== Pseudomonas aeruginosa Probable ATP-dependent RNA helicase (PA14_12760) ==

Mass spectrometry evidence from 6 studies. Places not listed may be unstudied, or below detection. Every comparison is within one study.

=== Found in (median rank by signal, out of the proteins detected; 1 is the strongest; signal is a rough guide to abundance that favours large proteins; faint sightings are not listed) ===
* cultured cells	#1200 of 2700 (5 studies, 320 to 1700)

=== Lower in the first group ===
* Pseudomonas aeruginosa UCBPP-PA14 cells in MOPS minimal medium; 24 h carbon starvation (after nitrogen starvation) vs 48 h nitrogen starvation: 2-fold (n=4)
* Pseudomonas aeruginosa UCBPP-PA14 cells in MOPS minimal medium; nutrient-replete growth vs 48 h nitrogen starvation: 4-fold (n=4)

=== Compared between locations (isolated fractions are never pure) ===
* Pseudomonas aeruginosa UCBPP-PA14 cells grown in minimal medium; polyphosphate granule-enriched pellet vs whole cell lysate: 45-fold higher (n=2)